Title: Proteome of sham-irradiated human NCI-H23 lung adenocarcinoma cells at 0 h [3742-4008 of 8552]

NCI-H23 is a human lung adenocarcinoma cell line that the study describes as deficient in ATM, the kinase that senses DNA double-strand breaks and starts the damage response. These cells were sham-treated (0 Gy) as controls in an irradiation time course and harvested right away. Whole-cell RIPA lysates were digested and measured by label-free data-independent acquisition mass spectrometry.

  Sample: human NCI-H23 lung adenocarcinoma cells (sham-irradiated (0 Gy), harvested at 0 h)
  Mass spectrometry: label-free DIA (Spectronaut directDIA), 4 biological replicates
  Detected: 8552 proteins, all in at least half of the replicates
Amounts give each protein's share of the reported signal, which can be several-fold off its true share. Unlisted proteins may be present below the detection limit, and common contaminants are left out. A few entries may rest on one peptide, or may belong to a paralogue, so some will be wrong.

DNA polymerase delta subunit 3 (POLD3): 22 ppm; Receptor-type tyrosine-protein phosphatase epsilon (PTPRE): 22 ppm; PCI domain-containing protein 2 (PCID2): 22 ppm; Splicing factor ESS-2 homolog (ESS2): 22 ppm; Sulfiredoxin-1 (SRXN1): 22 ppm; Glucoside xylosyltransferase 1 (GXYLT1): 22 ppm; Aldehyde dehydrogenase, mitochondrial (ALDH2): 22 ppm; Aspartyl aminopeptidase (DNPEP): 22 ppm; E3 ubiquitin-protein ligase ZFP91 (ZFP91): 22 ppm; Tyrosine-protein kinase JAK1 (JAK1): 22 ppm; Ataxin-10 (ATXN10): 21 ppm; TOM1-like protein 1 (TOM1L1): 21 ppm; Mediator of RNA polymerase II transcription subunit 9 (MED9): 21 ppm; Transcription elongation factor, mitochondrial (TEFM): 21 ppm; PRELI domain-containing protein 1, mitochondrial (PRELID1): 21 ppm; HIG1 domain family member 1A, mitochondrial (HIGD1A): 21 ppm; DNA-directed RNA polymerases I, II, and III subunit RPABC3 (POLR2H): 21 ppm; Actin-related protein 10 (ACTR10): 21 ppm; Serine/threonine-protein kinase MRCK alpha (CDC42BPA): 21 ppm; Sec1 family domain-containing protein 2 (SCFD2): 21 ppm; Glutaminyl-peptide cyclotransferase-like protein (QPCTL): 21 ppm; 52 kDa repressor of the inhibitor of the protein kinase (THAP12): 21 ppm; Myocardin-related transcription factor B (MRTFB): 21 ppm; Proteasomal ATPase-associated factor 1 (PAAF1): 21 ppm.
Queuine tRNA-ribosyltransferase accessory subunit 2 (QTRT2): 21 ppm; Guided entry of tail-anchored proteins factor 1 (GET1): 21 ppm; Serine/threonine-protein kinase 38 (STK38): 21 ppm; Protein O-glucosyltransferase 3 (POGLUT3): 21 ppm; Peptidyl-prolyl cis-trans isomerase D (PPID): 21 ppm; Activator of basal transcription 1 (ABT1): 21 ppm; HBS1-like protein (HBS1L): 21 ppm; Snurportin-1 (SNUPN): 21 ppm; Deoxyhypusine synthase (DHPS): 21 ppm; Nuclear receptor subfamily 2 group F member 6 (NR2F6): 21 ppm; Beta-1,4-galactosyltransferase 3 (B4GALT3): 21 ppm; Glypican-1 (GPC1): 21 ppm; Pseudouridylate synthase PUS7L (PUS7L): 21 ppm; Selenocysteine-specific elongation factor (EEFSEC): 21 ppm; Cysteine-rich and transmembrane domain-containing protein 1 (CYSTM1): 21 ppm; S-phase kinase-associated protein 2 (SKP2): 21 ppm; Syntaxin-17 (STX17): 21 ppm; Guanine nucleotide exchange factor MSS4 (RABIF): 21 ppm; ADP-ribosylation factor-like protein 3 (ARL3): 21 ppm; UV excision repair protein RAD23 homolog A (RAD23A): 21 ppm; Endophilin-B2 (SH3GLB2): 21 ppm; Lon protease homolog 2, peroxisomal (LONP2): 21 ppm; Retinoid-inducible serine carboxypeptidase (SCPEP1): 21 ppm; COMM domain-containing protein 5 (COMMD5): 21 ppm.
UBX domain-containing protein 6 (UBXN6): 21 ppm; Serine hydrolase BPHL (BPHL): 21 ppm; Putative heat shock protein HSP 90-beta 4 (HSP90AB4P): 21 ppm; Nuclear receptor corepressor 2 (NCOR2): 21 ppm; DnaJ homolog subfamily B member 12 (DNAJB12): 21 ppm; Neogenin (NEO1): 21 ppm; Zinc finger protein 609 (ZNF609): 21 ppm; NADP-dependent malic enzyme (ME1): 21 ppm; Ubiquitin domain-containing protein UBFD1 (UBFD1): 21 ppm; Atypical kinase COQ8B, mitochondrial (COQ8B): 21 ppm; Ubiquitin-conjugating enzyme E2 J1 (UBE2J1): 21 ppm; Keratin, type II cytoskeletal 7 (KRT7): 21 ppm; Methylthioribose-1-phosphate isomerase (MRI1): 21 ppm; Deoxyguanosine kinase, mitochondrial (DGUOK): 21 ppm; Glucose-6-phosphatase 3 (G6PC3): 21 ppm; Peroxisomal biogenesis factor 19 (PEX19): 21 ppm; Family with sequence similarity 193 member A (FAM193A): 21 ppm; Transcription initiation factor TFIID subunit 12 (TAF12): 21 ppm; Methionine-R-sulfoxide reductase B3 (MSRB3): 21 ppm; Signal transducing adapter molecule 2 (STAM2): 21 ppm; Cytochrome c oxidase assembly protein COX18, mitochondrial (COX18): 21 ppm; Thioredoxin-like protein 4A (TXNL4A): 21 ppm; Ribonuclease P protein subunit p25 (RPP25): 21 ppm; Spermatogenesis-defective protein 39 homolog (VIPAS39): 21 ppm.
Pterin-4-alpha-carbinolamine dehydratase 2 (PCBD2): 21 ppm; Cystathionine beta-synthase (CBS): 21 ppm; TELO2-interacting protein 1 homolog (TTI1): 21 ppm; Glutathione S-transferase Mu 3 (GSTM3): 21 ppm; DNA polymerase epsilon catalytic subunit A (POLE): 21 ppm; RNA-binding motif protein, X-linked 2 (RBMX2): 21 ppm; Nuclear ubiquitous casein and cyclin-dependent kinase substrate 1 (NUCKS1): 21 ppm; Protein kish-B (TMEM167B): 21 ppm; Zinc transporter ZIP1 (SLC39A1): 21 ppm; Calcium-regulated heat-stable protein 1 (CARHSP1): 21 ppm; SH3 and PX domain-containing protein 2B (SH3PXD2B): 21 ppm; Thiol S-methyltransferase TMT1B (TMT1B): 21 ppm; SRSF protein kinase 2 (SRPK2): 21 ppm; Striatin-4 (STRN4): 21 ppm; Lumican (LUM): 21 ppm; Transmembrane 7 superfamily member 3 (TM7SF3): 21 ppm; Survival motor neuron protein (SMN1): 21 ppm; Bcl-2-like protein 1 (BCL2L1): 21 ppm; NADH dehydrogenase [ubiquinone] 1 alpha subcomplex subunit 1 (NDUFA1): 21 ppm; Thioredoxin, mitochondrial (TXN2): 21 ppm; Small EDRK-rich factor 2 (SERF2): 21 ppm; Ras-related protein Rab-3D (RAB3D): 21 ppm; Fibroblast growth factor 2 (FGF2): 21 ppm; Retinal rod rhodopsin-sensitive cGMP 3',5'-cyclic phosphodiesterase subunit delta (PDE6D): 21 ppm.
Zinc finger protein 318 (ZNF318): 21 ppm; Diacylglycerol lipase-beta (DAGLB): 21 ppm; E3 ubiquitin-protein ligase Hakai (CBLL1): 21 ppm; Zinc finger and SCAN domain-containing protein 29 (ZSCAN29): 21 ppm; N-acetylgalactosaminyltransferase 7 (GALNT7): 21 ppm; Ethanolamine kinase 1 (ETNK1): 21 ppm; Alpha-adducin (ADD1): 21 ppm; High affinity copper uptake protein 1 (SLC31A1): 21 ppm; Sorting nexin-17 (SNX17): 21 ppm; Immunoglobulin superfamily member 3 (IGSF3): 21 ppm; Dihydroxyacetone phosphate acyltransferase (GNPAT): 21 ppm; N-alpha-acetyltransferase 10 (NAA10): 21 ppm; Microtubule-associated protein 2 (MAP2): 21 ppm; RNA polymerase-associated protein LEO1 (LEO1): 21 ppm; E3 ubiquitin-protein ligase RBBP6 (RBBP6): 21 ppm; Tumor suppressor candidate 2 (TUSC2): 21 ppm; Mortality factor 4-like protein 1 (MORF4L1): 21 ppm; Vam6/Vps39-like protein (VPS39): 21 ppm; [Pyruvate dehydrogenase (acetyl-transferring)] kinase isozyme 3, mitochondrial (PDK3): 21 ppm; Spectrin beta chain, non-erythrocytic 2 (SPTBN2): 20 ppm; NHL repeat-containing protein 2 (NHLRC2): 20 ppm; Solute carrier family 15 member 4 (SLC15A4): 20 ppm; NADH dehydrogenase [ubiquinone] 1 beta subcomplex subunit 1 (NDUFB1): 20 ppm; Ceramide transfer protein (CERT1): 20 ppm.
Activity-dependent neuroprotector homeobox protein (ADNP): 20 ppm; Mitogen-activated protein kinase kinase kinase 20 (MAP3K20): 20 ppm; Cytochrome c oxidase assembly protein COX14 (COX14): 20 ppm; Procollagen-lysine,2-oxoglutarate 5-dioxygenase 2 (PLOD2): 20 ppm; V-type proton ATPase 16 kDa proteolipid subunit c (ATP6V0C): 20 ppm; BLOC-1-related complex subunit 5 (BORCS5): 20 ppm; Pleckstrin homology-like domain family B member 2 (PHLDB2): 20 ppm; Polycomb protein SUZ12 (SUZ12): 20 ppm; PDZ domain-containing protein GIPC1 (GIPC1): 20 ppm; Splicing regulator SDE2 (SDE2): 20 ppm; Synemin (SYNM): 20 ppm; Collagen alpha-1(VI) chain (COL6A1): 20 ppm; Large ribosomal subunit protein bL32m (MRPL32): 20 ppm; Intraflagellar transport protein 27 homolog (IFT27): 20 ppm; REST corepressor 1 (RCOR1): 20 ppm; Glutamine--fructose-6-phosphate aminotransferase [isomerizing] 2 (GFPT2): 20 ppm; TBC1 domain family member 10A (TBC1D10A): 20 ppm; Chitinase domain-containing protein 1 (CHID1): 20 ppm; Transcription factor AP-2-alpha (TFAP2A): 20 ppm; Dol-P-Man:Man(7)GlcNAc(2)-PP-Dol alpha-1,6-mannosyltransferase (ALG12): 20 ppm; Ring finger protein 213 (RNF213): 20 ppm; Rho GTPase-activating protein 5 (ARHGAP5): 20 ppm; Eukaryotic initiation factor 4A-II (EIF4A2): 20 ppm; WD repeat domain phosphoinositide-interacting protein 2 (WIPI2): 20 ppm.
Acetyl-coenzyme A transporter 1 (SLC33A1): 20 ppm; Microtubule associated protein 1A (MAP1A): 20 ppm; Cyclin-dependent kinase 2-associated protein 1 (CDK2AP1): 20 ppm; Phosphoglucomutase-1 (PGM1): 20 ppm; RUN domain-containing protein 1 (RUNDC1): 20 ppm; TBC1 domain family member 10B (TBC1D10B): 20 ppm; Vacuolar protein sorting-associated protein 28 homolog (VPS28): 20 ppm; Brain mitochondrial carrier protein 1 (SLC25A14): 20 ppm; DNA repair protein XRCC4 (XRCC4): 20 ppm; Mitoguardin 1 (MIGA1): 20 ppm; MTOR-associated protein MEAK7 (MEAK7): 20 ppm; Vacuolar protein sorting-associated protein 72 homolog (VPS72): 20 ppm; Carnitine O-palmitoyltransferase 1, muscle isoform (CPT1B): 20 ppm; DNA primase large subunit (PRIM2): 20 ppm; Ribose-phosphate pyrophosphokinase 2 (PRPS2): 20 ppm; Peflin (PEF1): 20 ppm; Protein EFR3 homolog A (EFR3A): 20 ppm; CCR4-NOT transcription complex subunit 10 (CNOT10): 20 ppm; Phosphoribosyl pyrophosphate synthase-associated protein 2 (PRPSAP2): 20 ppm; Membralin (TMEM259): 20 ppm; ATP-dependent RNA helicase DDX51 (DDX51): 20 ppm; Paired box protein Pax-1 (PAX1): 20 ppm; Non-structural maintenance of chromosomes element 3 homolog (NSMCE3): 20 ppm; Protein FAM32A (FAM32A): 20 ppm.
Cytochrome b-c1 complex subunit 10 (UQCR11): 20 ppm; Protein O-mannosyl-transferase TMTC3 (TMTC3): 20 ppm; Cleavage stimulation factor subunit 2 tau variant (CSTF2T): 20 ppm; Chaperone Ric-8A (RIC8A): 20 ppm; [Pyruvate dehydrogenase (acetyl-transferring)] kinase isozyme 2, mitochondrial (PDK2): 20 ppm; Vacuolar protein sorting-associated protein 18 homolog (VPS18): 20 ppm; Transcription initiation factor IIE subunit beta (GTF2E2): 20 ppm; [Pyruvate dehydrogenase [acetyl-transferring]]-phosphatase 1, mitochondrial (PDP1): 20 ppm; Syntaxin-6 (STX6): 20 ppm; Major prion protein (PRNP): 20 ppm; Large ribosomal subunit protein uL10m (MRPL10): 20 ppm; Transformation/transcription domain associated protein (TRRAP): 20 ppm; Nucleolar complex protein 3 homolog (NOC3L): 20 ppm; Poly(A)-specific ribonuclease PARN (PARN): 20 ppm; Cell surface hyaluronidase CEMIP2 (CEMIP2): 20 ppm; Monocarboxylate transporter 8 (SLC16A2): 20 ppm; Polypyrimidine tract-binding protein 3 (PTBP3): 20 ppm; DNA mismatch repair protein Msh3 (MSH3): 20 ppm; Vesicle transport through interaction with t-SNAREs homolog 1A (VTI1A): 20 ppm; Protein O-linked-mannose beta-1,2-N-acetylglucosaminyltransferase 1 (POMGNT1): 20 ppm; E3 ubiquitin-protein ligase DZIP3 (DZIP3): 20 ppm; Importin subunit alpha-8 (KPNA7): 20 ppm; MOB kinase activator 3A (MOB3A): 20 ppm; Cytoplasmic linker associated protein 1 (CLASP1): 20 ppm.
Gamma-taxilin (TXLNG): 20 ppm; Golgi integral membrane protein 4 (GOLIM4): 20 ppm; CDC42 small effector protein 2 (CDC42SE2): 20 ppm; Clathrin heavy chain 2 (CLTCL1): 20 ppm; Ras-related protein Rab-24 (RAB24): 20 ppm; WD repeat domain 26 (WDR26): 20 ppm; ER membrane protein complex subunit 9 (EMC9): 20 ppm; CCR4-NOT transcription complex subunit 4 (CNOT4): 20 ppm; Iron-sulfur cluster co-chaperone protein HscB (HSCB): 20 ppm; Acylphosphatase-1 (ACYP1): 20 ppm; Solute carrier family 35 member E1 (SLC35E1): 20 ppm; SWI/SNF-related matrix-associated actin-dependent regulator of chromatin subfamily A containing DEAD/H box 1 (SMARCAD1): 20 ppm; Sorting nexin-5 (SNX5): 20 ppm; CDC42 small effector protein 1 (CDC42SE1): 20 ppm; Alpha-1-antichymotrypsin (SERPINA3): 19 ppm; Vesicle transport protein SFT2B (SFT2D2): 19 ppm; Inositol 1,4,5-trisphosphate-gated calcium channel ITPR3 (ITPR3): 19 ppm; Integrator complex subunit 2 (INTS2): 19 ppm; Deoxycytidine kinase (DCK): 19 ppm; V-type proton ATPase subunit G 1 (ATP6V1G1): 19 ppm; Transmembrane protein 60 (TMEM60): 19 ppm, detected in 3 of 4; Ras-related GTP-binding protein C (RRAGC): 19 ppm; FERM domain-containing protein 8 (FRMD8): 19 ppm; Transmembrane protein 131 (TMEM131): 19 ppm.
Stromal interaction molecule 2 (STIM2): 19 ppm; Acetyl-CoA carboxylase 1 (ACACA): 19 ppm; Protein SPT2 homolog (SPTY2D1): 19 ppm; Peroxisomal ATPase PEX1 (PEX1): 19 ppm; EH domain-binding protein 1 (EHBP1): 19 ppm; Surfeit locus protein 6 (SURF6): 19 ppm; Sperm-associated antigen 5 (SPAG5): 19 ppm; E3 ubiquitin ligase RNF121 (RNF121): 19 ppm; Mitochondrial ubiquitin ligase activator of NFKB 1 (MUL1): 19 ppm; PHD finger protein 10 (PHF10): 19 ppm; Misshapen-like kinase 1 (MINK1): 19 ppm; Mitochondrial tRNA-specific 2-thiouridylase 1 (TRMU): 19 ppm; DnaJ homolog subfamily C member 5 (DNAJC5): 19 ppm; Regulatory-associated protein of mTOR (RPTOR): 19 ppm; Peptidyl-prolyl cis-trans isomerase FKBP5 (FKBP5): 19 ppm; Lysophosphatidylserine lipase ABHD12 (ABHD12): 19 ppm; Kinetochore protein Spc25 (SPC25): 19 ppm; Mitochondrial mRNA pseudouridine synthase RPUSD3 (RPUSD3): 19 ppm; Cystatin-C (CST3): 19 ppm; Cilia- and flagella-associated protein 298 (CFAP298): 19 ppm; Protocadherin Fat 1 (FAT1): 19 ppm; Developmentally-regulated GTP-binding protein 2 (DRG2): 19 ppm; Ras-related protein Rab-43 (RAB43): 19 ppm; Lysophospholipase D GDPD1 (GDPD1): 19 ppm.
G protein pathway suppressor 2 (GPS2): 19 ppm; Ribosomal protein S6 kinase alpha-1 (RPS6KA1): 19 ppm; Transmembrane protein 87A (TMEM87A): 19 ppm; Glomulin (GLMN): 19 ppm; ADP-ribosylation factor-like protein 6-interacting protein 6 (ARL6IP6): 19 ppm; DDB1- and CUL4-associated factor 8 (DCAF8): 19 ppm; GDP-mannose 4,6 dehydratase (GMDS): 19 ppm; Microtubule nucleation factor SSNA1 (SSNA1): 19 ppm; Proline-rich protein 11 (PRR11): 19 ppm; Zinc finger protein 195 (ZNF195): 19 ppm; Nuclear transcription factor Y subunit beta (NFYB): 19 ppm; Protein unc-119 homolog A (UNC119): 19 ppm; eEF1A lysine and N-terminal methyltransferase (METTL13): 19 ppm; Transmembrane protein 254 (TMEM254): 19 ppm; HIG1 domain family member 2A, mitochondrial (HIGD2A): 19 ppm; Geranylgeranyl transferase type-2 subunit alpha (RABGGTA): 19 ppm; Protein GPR108 (GPR108): 19 ppm; Conserved oligomeric Golgi complex subunit 6 (COG6): 19 ppm; Polyamine-modulated factor 1 (PMF1): 19 ppm; Alpha-mannosidase 2x (MAN2A2): 19 ppm; N-acetyl-D-glucosamine kinase (NAGK): 19 ppm; Ubiquitin conjugation factor E4 A (UBE4A): 19 ppm; 3-oxoacyl-[acyl-carrier-protein] synthase, mitochondrial (OXSM): 19 ppm; Coenzyme Q-binding protein COQ10 homolog B, mitochondrial (COQ10B): 19 ppm.
Laforin, isoform 9 (EPM2A): 19 ppm; Protein FAM3A (FAM3A): 19 ppm; Ubiquitin-conjugating enzyme E2 Q1 (UBE2Q1): 19 ppm.